**NP_001163991.1 – T-complex protein 1 subunit beta, Sus scrofa**

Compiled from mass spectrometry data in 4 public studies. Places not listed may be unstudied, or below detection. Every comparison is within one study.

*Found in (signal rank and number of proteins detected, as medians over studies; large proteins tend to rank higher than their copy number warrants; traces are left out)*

muscle satellite cells — #260 of 2700 (1 study)
skeletal muscle (thigh) — #300 of 1700 (1 study)
skeletal muscle — #320 of 1800 (2 studies, 300 to 340)
skeletal muscle (upper arm) — #310 of 1600 (1 study)
triceps brachii muscle — #340 of 950 (1 study)
heart — #420 of 1300 (2 studies, 380 to 470)
biceps femoris muscle — #400 of 910 (1 study)
mandibular alveolar bone — #260 of 400 (1 study)
maxillary alveolar bone — #280 of 430 (1 study)

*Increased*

DMD exon 52 deletion vs wild type, 4 months old — skeletal muscle of domestic pigs — 1.8x (n=4)
DMD exon 52 deletion vs wild type, older than 6 months — skeletal muscle of domestic pigs — 2.4x (n=2)